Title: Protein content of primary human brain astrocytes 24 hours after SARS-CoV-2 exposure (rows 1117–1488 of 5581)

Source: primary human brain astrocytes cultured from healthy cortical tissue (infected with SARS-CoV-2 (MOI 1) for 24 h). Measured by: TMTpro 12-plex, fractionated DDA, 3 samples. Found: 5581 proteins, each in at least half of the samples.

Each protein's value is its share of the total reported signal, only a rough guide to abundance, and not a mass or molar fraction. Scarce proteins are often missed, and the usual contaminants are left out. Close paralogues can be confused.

SAR1A, Small COPII coat GTPase SAR1A  180 ppm
STIM1, Stromal interaction molecule 1  180 ppm
ATP5F1E, ATP synthase F(1) complex subunit epsilon, mitochondrial  180 ppm
QSOX2, Sulfhydryl oxidase 2  180 ppm
PRKAR2A, cAMP-dependent protein kinase type II-alpha regulatory subunit  180 ppm
COPS2, COP9 signalosome complex subunit 2  180 ppm
SNRPA1, U2 small nuclear ribonucleoprotein A'  180 ppm
SMARCA5, SWI/SNF-related matrix-associated actin-dependent regulator of chromatin subfamily A member 5  180 ppm
NDUFA6, NADH dehydrogenase [ubiquinone] 1 alpha subcomplex subunit 6  180 ppm
ARSA, Arylsulfatase A  180 ppm
NSDHL, Sterol-4-alpha-carboxylate 3-dehydrogenase, decarboxylating  180 ppm
TMTC3, Protein O-mannosyl-transferase TMTC3  170 ppm
SMU1, WD40 repeat-containing protein SMU1  170 ppm
TARDBP, TAR DNA-binding protein 43  170 ppm
SPINT1, Kunitz-type protease inhibitor 1  170 ppm
NARS1, Asparagine--tRNA ligase, cytoplasmic  170 ppm
EIF4E, Eukaryotic translation initiation factor 4E  170 ppm
GM2A, Ganglioside GM2 activator  170 ppm
PDCD11, Protein RRP5 homolog  170 ppm
RTRAF, RNA transcription, translation and transport factor protein  170 ppm
GAR1, H/ACA ribonucleoprotein complex subunit 1  170 ppm
PNPLA6, Patatin-like phospholipase domain-containing protein 6  170 ppm
SMARCC1, SWI/SNF complex subunit SMARCC1  170 ppm
H1-3, Histone H1.3  170 ppm
S100A6, Protein S100-A6  170 ppm
SF1, Splicing factor 1  170 ppm
PSMD14, 26S proteasome non-ATPase regulatory subunit 14  170 ppm
HNRNPH2, Heterogeneous nuclear ribonucleoprotein H2  170 ppm
POFUT1, GDP-fucose protein O-fucosyltransferase 1  170 ppm
DYNLL1, Dynein light chain 1, cytoplasmic  170 ppm
YWHAH, 14-3-3 protein eta  170 ppm
RPL38, Large ribosomal subunit protein eL38  170 ppm
NOP10, H/ACA ribonucleoprotein complex subunit 3  170 ppm
PRKAR1A, cAMP-dependent protein kinase type I-alpha regulatory subunit  170 ppm
STX7, Syntaxin-7  170 ppm
CYB5B, Cytochrome b5 type B  170 ppm
DPM1, Dolichol-phosphate mannosyltransferase subunit 1  170 ppm
SUPT5H, Transcription elongation factor SPT5  170 ppm
SPECC1, Cytospin-B  170 ppm
ACSL1, Long-chain-fatty-acid--CoA ligase 1  170 ppm
ATP6V1C1, V-type proton ATPase subunit C 1  170 ppm
NRCAM, Neuronal cell adhesion molecule  170 ppm
TM9SF4, Transmembrane 9 superfamily member 4  170 ppm
AP1M1, AP-1 complex subunit mu-1  170 ppm
M6PR, Cation-dependent mannose-6-phosphate receptor  170 ppm
OLA1, Obg-like ATPase 1  170 ppm
EWSR1, RNA-binding protein EWS  170 ppm
P3H3, Prolyl 3-hydroxylase 3  170 ppm
C1QBP, Complement component 1 Q subcomponent-binding protein, mitochondrial  170 ppm
ANGPTL4, Angiopoietin-related protein 4  170 ppm
PC, Pyruvate carboxylase, mitochondrial  170 ppm
PPA2, Inorganic pyrophosphatase 2, mitochondrial  170 ppm
SNX2, Sorting nexin-2  170 ppm
DDX42, ATP-dependent RNA helicase DDX42  170 ppm
CSNK2A1, Casein kinase II subunit alpha  170 ppm
GLRX3, Glutaredoxin-3  170 ppm
SLC12A4, Solute carrier family 12 member 4  170 ppm
PSMD5, 26S proteasome non-ATPase regulatory subunit 5  160 ppm
LARP1, La-related protein 1  160 ppm
SRSF10, Serine/arginine-rich splicing factor 10  160 ppm
NOP2, 28S rRNA (cytosine(4447)-C(5))-methyltransferase  160 ppm
AGK, Acylglycerol kinase, mitochondrial  160 ppm
SDF2, Stromal cell-derived factor 2  160 ppm
ACADM, Medium-chain specific acyl-CoA dehydrogenase, mitochondrial  160 ppm
GOLGA2, Golgin subfamily A member 2  160 ppm
LAMTOR1, Ragulator complex protein LAMTOR1  160 ppm
CDK5RAP3, CDK5 regulatory subunit-associated protein 3  160 ppm
PSMB5, Proteasome subunit beta type-5  160 ppm
TAPBP, Tapasin  160 ppm
CTNNBL1, Beta-catenin-like protein 1  160 ppm
NECTIN2, Nectin-2  160 ppm
LAMA4, Laminin subunit alpha-4  160 ppm
PRPF3, U4/U6 small nuclear ribonucleoprotein Prp3  160 ppm
LUC7L2, Putative RNA-binding protein Luc7-like 2  160 ppm
RAB2A, Ras-related protein Rab-2A  160 ppm
CAD, Multifunctional protein CAD  160 ppm
MTREX, Exosome RNA helicase MTR4  160 ppm
CD47, Leukocyte surface antigen CD47  160 ppm
SAMM50, Sorting and assembly machinery component 50 homolog  160 ppm
RPA1, Replication protein A 70 kDa DNA-binding subunit  160 ppm
ADAM9, Disintegrin and metalloproteinase domain-containing protein 9  160 ppm
EMD, Emerin  160 ppm
CXCL6, C-X-C motif chemokine 6  160 ppm
GRPEL1, GrpE protein homolog 1, mitochondrial  160 ppm
MRPL11, Large ribosomal subunit protein uL11m  160 ppm
NUCKS1, Nuclear ubiquitous casein and cyclin-dependent kinase substrate 1  160 ppm
PURA, Transcriptional activator protein Pur-alpha  160 ppm
SEL1L, Protein sel-1 homolog 1  160 ppm
CLU, Clusterin  160 ppm
ATP5MG, ATP synthase F(0) complex subunit g, mitochondrial  160 ppm
TUBB6, Tubulin beta-6 chain  160 ppm
SUN1, SUN domain-containing protein 1  160 ppm
TAP1, Antigen peptide transporter 1  160 ppm
DPP7, Dipeptidyl peptidase 2  160 ppm
MICOS13, MICOS complex subunit MIC13  160 ppm
NUCB2, Nucleobindin-2  160 ppm
TRA2A, Transformer-2 protein homolog alpha  160 ppm
SLC25A1, Tricarboxylate transport protein, mitochondrial  160 ppm
NPLOC4, Nuclear protein localization protein 4 homolog  160 ppm
PTMA, Prothymosin alpha  160 ppm
PRP4K, Serine/threonine-protein kinase PRP4 homolog  160 ppm
PSME3, Proteasome activator complex subunit 3  160 ppm
DHRS7, Dehydrogenase/reductase SDR family member 7  160 ppm
RBBP7, Histone-binding protein RBBP7  160 ppm
EMC7, Endoplasmic reticulum membrane protein complex subunit 7  160 ppm
GFM2, Ribosome-releasing factor 2, mitochondrial  160 ppm
NUP210, Nuclear pore membrane glycoprotein 210  160 ppm
CORO1B, Coronin-1B  160 ppm
PTMS, Parathymosin  160 ppm
RMND5A, E3 ubiquitin-protein transferase RMND5A  160 ppm
MAGED2, Melanoma-associated antigen D2  160 ppm
TSFM, Elongation factor Ts, mitochondrial  160 ppm
SCRN1, Secernin-1  160 ppm
NT5DC2, 5'-nucleotidase domain-containing protein 2  160 ppm
CLTA, Clathrin light chain A  160 ppm
SLC2A1, Solute carrier family 2, facilitated glucose transporter member 1  160 ppm
HMGN2, Non-histone chromosomal protein HMG-17  160 ppm
BCAP29, B-cell receptor-associated protein 29  160 ppm
STOM, Stomatin  160 ppm
CHP1, Calcineurin B homologous protein 1  160 ppm
HGS, Hepatocyte growth factor-regulated tyrosine kinase substrate  160 ppm
PPM1G, Protein phosphatase 1G  160 ppm
SRSF4, Serine/arginine-rich splicing factor 4  160 ppm
NANS, N-acetylneuraminate-9-phosphate synthase  160 ppm
MTCH2, Mitochondrial carrier homolog 2  160 ppm
DNAJB1, DnaJ homolog subfamily B member 1  160 ppm
EIF3G, Eukaryotic translation initiation factor 3 subunit G  150 ppm
QKI, KH domain-containing RNA-binding protein QKI  150 ppm
DNAJB6, DnaJ homolog subfamily B member 6  150 ppm
INF2, Inverted formin-2  150 ppm
MARCKSL1, MARCKS-related protein  150 ppm
NUP133, Nuclear pore complex protein Nup133  150 ppm
FECH, Ferrochelatase, mitochondrial  150 ppm
PRPF31, U4/U6 small nuclear ribonucleoprotein Prp31  150 ppm
VLDLR, Very low-density lipoprotein receptor  150 ppm
RPL36A, Large ribosomal subunit protein eL42  150 ppm
TLN2, Talin-2  150 ppm
SNRPG, Small nuclear ribonucleoprotein G  150 ppm
CPSF6, Cleavage and polyadenylation specificity factor subunit 6  150 ppm
HTATSF1, 17S U2 SnRNP complex component HTATSF1  150 ppm
NDUFS8, NADH dehydrogenase [ubiquinone] iron-sulfur protein 8, mitochondrial  150 ppm
RAB1B, Ras-related protein Rab-1B  150 ppm
RCC2, Protein RCC2  150 ppm
SCO1, Protein SCO1 homolog, mitochondrial  150 ppm
LMCD1, LIM and cysteine-rich domains protein 1  150 ppm
DNAJC8, DnaJ homolog subfamily C member 8  150 ppm
MCU, Calcium uniporter protein, mitochondrial  150 ppm
RAB6A, Ras-related protein Rab-6A  150 ppm
DTYMK, Thymidylate kinase  150 ppm
NAA15, N-alpha-acetyltransferase 15, NatA auxiliary subunit  150 ppm
ATP2B1, Plasma membrane calcium-transporting ATPase 1  150 ppm
GALNT7, N-acetylgalactosaminyltransferase 7  150 ppm
CYB5A, Cytochrome b5  150 ppm
FDXR, NADPH:adrenodoxin oxidoreductase, mitochondrial  150 ppm
PYCR2, Pyrroline-5-carboxylate reductase 2  150 ppm
MTA2, Metastasis-associated protein MTA2  150 ppm
ABCF1, ATP-binding cassette sub-family F member 1  150 ppm
SEPTIN11, Septin-11  150 ppm
DDX18, ATP-dependent RNA helicase DDX18  150 ppm
NSUN2, RNA cytosine C(5)-methyltransferase NSUN2  150 ppm
MAGOH, Protein mago nashi homolog  150 ppm
TFG, Protein TFG  150 ppm
DNAJC10, DnaJ homolog subfamily C member 10  150 ppm
LAMB2, Laminin subunit beta-2  150 ppm
NDUFC2, NADH dehydrogenase [ubiquinone] 1 subunit C2  150 ppm
MYH16, Putative uncharacterized protein MYH16  150 ppm
H6PD, GDH/6PGL endoplasmic bifunctional protein  150 ppm
ADAM10, Disintegrin and metalloproteinase domain-containing protein 10  150 ppm
NAPA, Alpha-soluble NSF attachment protein  150 ppm
COX7B, Cytochrome c oxidase subunit 7B, mitochondrial  150 ppm
IGFBP7, Insulin-like growth factor-binding protein 7  150 ppm
CARS1, Cysteine--tRNA ligase, cytoplasmic  150 ppm
PTGES3, Prostaglandin E synthase 3  150 ppm
ITGB8, Integrin beta-8  150 ppm
CPSF7, Cleavage and polyadenylation specificity factor subunit 7  150 ppm
KGD4, Alpha-ketoglutarate dehydrogenase component 4  150 ppm
RAB18, Ras-related protein Rab-18  150 ppm
PABPC4, Polyadenylate-binding protein 4  150 ppm
CYP51A1, Lanosterol 14-alpha demethylase  150 ppm
PLRG1, Pleiotropic regulator 1  150 ppm
PARP4, Protein mono-ADP-ribosyltransferase PARP4  150 ppm
YBX1, Y-box-binding protein 1  150 ppm
SUMF2, Inactive C-alpha-formylglycine-generating enzyme 2  150 ppm
PTPN11, Tyrosine-protein phosphatase non-receptor type 11  150 ppm
NCSTN, Nicastrin  150 ppm
HLA-C, HLA class I histocompatibility antigen, C alpha chain  150 ppm
CYRIB, CYFIP-related Rac1 interactor B  150 ppm
PSMB6, Proteasome subunit beta type-6  150 ppm
ACOT1, Acyl-coenzyme A thioesterase 1  150 ppm
FUCA2, Plasma alpha-L-fucosidase  150 ppm
FEN1, Flap endonuclease 1  150 ppm
U2SURP, U2 snRNP-associated SURP motif-containing protein  150 ppm
CPOX, Oxygen-dependent coproporphyrinogen-III oxidase, mitochondrial  150 ppm
ANO6, Anoctamin-6  150 ppm
DNM1L, Dynamin-1-like protein  150 ppm
TXNDC12, Thioredoxin domain-containing protein 12  150 ppm
LIMS1, LIM and senescent cell antigen-like-containing domain protein 1  150 ppm
SEC23IP, SEC23-interacting protein  150 ppm
ERGIC3, Endoplasmic reticulum-Golgi intermediate compartment protein 3  150 ppm
SRP72, Signal recognition particle subunit SRP72  150 ppm
MCM4, DNA replication licensing factor MCM4  150 ppm
TOMM20, Mitochondrial import receptor subunit TOM20 homolog  140 ppm
IDUA, Alpha-L-iduronidase  140 ppm
SAP18, Histone deacetylase complex subunit SAP18  140 ppm
ECI1, Enoyl-CoA delta isomerase 1, mitochondrial  140 ppm
ZC3HAV1, Zinc finger CCCH-type antiviral protein 1  140 ppm
GMPS, GMP synthase [glutamine-hydrolyzing]  140 ppm
HINT1, Adenosine 5'-monophosphoramidase HINT1  140 ppm
RPL36, Large ribosomal subunit protein eL36  140 ppm
NDUFA10, NADH dehydrogenase [ubiquinone] 1 alpha subcomplex subunit 10, mitochondrial  140 ppm
RAB32, Ras-related protein Rab-32  140 ppm
ABHD12, Lysophosphatidylserine lipase ABHD12  140 ppm
PTGES2, Prostaglandin E synthase 2  140 ppm
SART3, Spliceosome associated factor 3, U4/U6 recycling protein  140 ppm
GSS, Glutathione synthetase  140 ppm
DDX39B, Spliceosome RNA helicase DDX39B  140 ppm
FAHD1, Oxaloacetate tautomerase FAHD1, mitochondrial  140 ppm
MYEF2, Myelin expression factor 2  140 ppm
SRP54, Signal recognition particle subunit SRP54  140 ppm
MBOAT7, Membrane-bound acylglycerophosphatidylinositol O-acyltransferase MBOAT7  140 ppm
IK, Protein Red  140 ppm
HACD3, Very-long-chain (3R)-3-hydroxyacyl-CoA dehydratase 3  140 ppm
CYC1, Cytochrome c1, heme protein, mitochondrial  140 ppm
SUPT6H, Transcription elongation factor SPT6  140 ppm
ERBIN, Erbin  140 ppm
GRHPR, Glyoxylate reductase/hydroxypyruvate reductase  140 ppm
SLTM, SAFB-like transcription modulator  140 ppm
FKBP11, Peptidyl-prolyl cis-trans isomerase FKBP11  140 ppm
ILVBL, 2-hydroxyacyl-CoA lyase 2  140 ppm
POGLUT1, Protein O-glucosyltransferase 1  140 ppm
TUBA4A, Tubulin alpha-4A chain  140 ppm
FKBP14, Peptidyl-prolyl cis-trans isomerase FKBP14  140 ppm
RIGI, Antiviral innate immune response receptor RIG-I  140 ppm
ENDOD1, Endonuclease domain-containing 1 protein  140 ppm
GSR, Glutathione reductase, mitochondrial  140 ppm
P3H4, Endoplasmic reticulum protein SC65  140 ppm
FABP7, Fatty acid-binding protein, brain  140 ppm
RNPS1, RNA-binding protein with serine-rich domain 1  140 ppm
MYH14, Myosin-14  140 ppm
LPP, Lipoma-preferred partner  140 ppm
ATAD3A, ATPase family AAA domain-containing protein 3A  140 ppm
DSG2, Desmoglein-2  140 ppm
ATAD1, Outer mitochondrial transmembrane helix translocase  140 ppm
TMEM14C, Transmembrane protein 14C  140 ppm
CNDP2, Cytosolic non-specific dipeptidase  140 ppm
MRPL43, Large ribosomal subunit protein mL43  140 ppm
CORO2B, Coronin-2B  140 ppm
ARHGAP1, Rho GTPase-activating protein 1  140 ppm
GJA1, Gap junction alpha-1 protein  140 ppm
TSN, Translin  140 ppm
MCM2, DNA replication licensing factor MCM2  140 ppm
SON, Protein SON  140 ppm
ARPC5L, Actin-related protein 2/3 complex subunit 5-like protein  140 ppm
NIPSNAP1, Protein NipSnap homolog 1  140 ppm
CCDC6, Coiled-coil domain-containing protein 6  140 ppm
C3, Complement C3  140 ppm
UGDH, UDP-glucose 6-dehydrogenase  140 ppm
PDAP1, 28 kDa heat- and acid-stable phosphoprotein  140 ppm
GSPT1, Eukaryotic peptide chain release factor GTP-binding subunit ERF3A  140 ppm
DNASE2, Deoxyribonuclease-2-alpha  140 ppm
ATP6V0A1, V-type proton ATPase 116 kDa subunit a 1  140 ppm
NT5DC3, 5'-nucleotidase domain-containing protein 3  140 ppm
VPS29, Vacuolar protein sorting-associated protein 29  140 ppm
ECPAS, Proteasome adapter and scaffold protein ECM29  130 ppm
CTSC, Dipeptidyl peptidase 1  130 ppm
SNTB2, Beta-2-syntrophin  130 ppm
SEC61B, Protein transport protein Sec61 subunit beta  130 ppm
PREP, Prolyl endopeptidase  130 ppm
CSTF3, Cleavage stimulation factor subunit 3  130 ppm
EEF1E1, Eukaryotic translation elongation factor 1 epsilon-1  130 ppm
EPS15L1, Epidermal growth factor receptor substrate 15-like 1  130 ppm
AKR1B10, Aldo-keto reductase family 1 member B10  130 ppm
ADAM17, Disintegrin and metalloproteinase domain-containing protein 17  130 ppm
PGAM5, Serine/threonine-protein phosphatase PGAM5, mitochondrial  130 ppm
CDK11B, Cyclin-dependent kinase 11B  130 ppm
DAPK3, Death-associated protein kinase 3  130 ppm
GNAI3, Guanine nucleotide-binding protein G(i) subunit alpha-3  130 ppm
DCBLD2, Discoidin, CUB and LCCL domain-containing protein 2  130 ppm
INA, Alpha-internexin  130 ppm
DYNC1LI2, Cytoplasmic dynein 1 light intermediate chain 2  130 ppm
FAF2, FAS-associated factor 2  130 ppm
NDUFB10, NADH dehydrogenase [ubiquinone] 1 beta subcomplex subunit 10  130 ppm
COL8A1, Collagen alpha-1(VIII) chain  130 ppm
MPZL1, Myelin protein zero-like protein 1  130 ppm
PSMB4, Proteasome subunit beta type-4  130 ppm
CLPTM1, Putative lipid scramblase CLPTM1  130 ppm
AFAP1, Actin filament-associated protein 1  130 ppm
HSPH1, Heat shock protein 105 kDa  130 ppm
ABCB7, Iron-sulfur clusters transporter ABCB7, mitochondrial  130 ppm
KDELR1, ER lumen protein-retaining receptor 1  130 ppm
SNRPB2, U2 small nuclear ribonucleoprotein B''  130 ppm
SLC4A7, Sodium bicarbonate cotransporter 3  130 ppm
UBE2M, NEDD8-conjugating enzyme Ubc12  130 ppm
RBM10, RNA-binding protein 10  130 ppm
GET3, ATPase GET3  130 ppm
APP, Amyloid-beta precursor protein  130 ppm
UBE2I, SUMO-conjugating enzyme UBC9  130 ppm
MYL9, Myosin regulatory light polypeptide 9  130 ppm
MRPS28, Small ribosomal subunit protein bS1m  130 ppm
GDI1, Rab GDP dissociation inhibitor alpha  130 ppm
SLC25A12, Electrogenic aspartate/glutamate antiporter SLC25A12, mitochondrial  130 ppm
ALG2, Alpha-1,3/1,6-mannosyltransferase ALG2  130 ppm
IDE, Insulin-degrading enzyme  130 ppm
CRELD1, Protein disulfide isomerase CRELD1  130 ppm
SLC25A10, Mitochondrial dicarboxylate carrier  130 ppm
NAPG, Gamma-soluble NSF attachment protein  130 ppm
PCMT1, Protein-L-isoaspartate(D-aspartate) O-methyltransferase  130 ppm
CRIP2, Cysteine-rich protein 2  130 ppm
TWF1, Twinfilin-1  130 ppm
CEP170, Centrosomal protein of 170 kDa  130 ppm
PAK2, Serine/threonine-protein kinase PAK 2  130 ppm
PAPPA, Pappalysin-1  130 ppm
NAGLU, Alpha-N-acetylglucosaminidase  130 ppm
CIRBP, Cold-inducible RNA-binding protein  130 ppm
PRRC2C, Protein PRRC2C  130 ppm
AP1G1, AP-1 complex subunit gamma-1  130 ppm
GSTM3, Glutathione S-transferase Mu 3  130 ppm
RAB35, Ras-related protein Rab-35  130 ppm
EHD4, EH domain-containing protein 4  130 ppm
BPNT2, Golgi-resident adenosine 3',5'-bisphosphate 3'-phosphatase  130 ppm
AP3B1, AP-3 complex subunit beta-1  130 ppm
AGPS, Alkyldihydroxyacetonephosphate synthase, peroxisomal  130 ppm
STXBP3, Syntaxin-binding protein 3  130 ppm
SUGP2, SURP and G-patch domain-containing protein 2  130 ppm
WFS1, Wolframin  130 ppm
IGF2BP1, Insulin-like growth factor 2 mRNA-binding protein 1  130 ppm
CHMP5, Charged multivesicular body protein 5  130 ppm
CWC15, Spliceosome-associated protein CWC15 homolog  130 ppm
MINPP1, Multiple inositol polyphosphate phosphatase 1  130 ppm
PAWR, PRKC apoptosis WT1 regulator protein  130 ppm
UBA6, Ubiquitin-like modifier-activating enzyme 6  130 ppm
RMDN3, Regulator of microtubule dynamics protein 3  130 ppm
SEC61A1, Protein transport protein Sec61 subunit alpha isoform 1  130 ppm
NAT10, RNA cytidine acetyltransferase  130 ppm
HMGCL, Hydroxymethylglutaryl-CoA lyase, mitochondrial  130 ppm
CD63, CD63 antigen  130 ppm
FKBP4, Peptidyl-prolyl cis-trans isomerase FKBP4  130 ppm
ATP5MJ, ATP synthase F(0) complex subunit j, mitochondrial  130 ppm
ACSS3, Acyl-CoA synthetase short-chain family member 3, mitochondrial  130 ppm
TNPO1, Transportin-1  130 ppm
PFKL, ATP-dependent 6-phosphofructokinase, liver type  130 ppm
NTM, Neurotrimin  130 ppm
TUBB4B, Tubulin beta-4B chain  130 ppm
NCLN, BOS complex subunit NCLN  130 ppm
LMOD1, Leiomodin-1  130 ppm
CPT2, Carnitine O-palmitoyltransferase 2, mitochondrial  130 ppm
THY1, Thy-1 membrane glycoprotein  130 ppm
SLC25A20, Mitochondrial carnitine/acylcarnitine carrier protein  130 ppm
PTGR1, Prostaglandin reductase 1  130 ppm
PDCD6, Programmed cell death protein 6  130 ppm
SLC44A2, Choline transporter-like protein 2  130 ppm
RER1, Protein RER1  130 ppm
GNAQ, Guanine nucleotide-binding protein G(q) subunit alpha  130 ppm
SEC62, Translocation protein SEC62  130 ppm
TSPO, Translocator protein  130 ppm
ZNF638, Zinc finger protein 638  130 ppm
MRPL37, Large ribosomal subunit protein mL37  130 ppm
CENPV, Centromere protein V  130 ppm
RHOG, Rho-related GTP-binding protein RhoG  130 ppm
NLN, Neurolysin, mitochondrial  120 ppm
EIF3H, Eukaryotic translation initiation factor 3 subunit H  120 ppm
FBLIM1, Filamin-binding LIM protein 1  120 ppm
GBF1, Golgi-specific brefeldin A-resistance guanine nucleotide exchange factor 1  120 ppm
PURB, Transcriptional regulator protein Pur-beta  120 ppm
APOL2, Apolipoprotein L2  120 ppm
POLR2B, DNA-directed RNA polymerase II subunit RPB2  120 ppm
THBS3, Thrombospondin-3  120 ppm
DCLK1, Serine/threonine-protein kinase DCLK1  120 ppm
DDAH2, Putative hydrolase DDAH2  120 ppm
LRRC17, Leucine-rich repeat-containing protein 17  120 ppm
BMP1, Bone morphogenetic protein 1  120 ppm
STX4, Syntaxin-4  120 ppm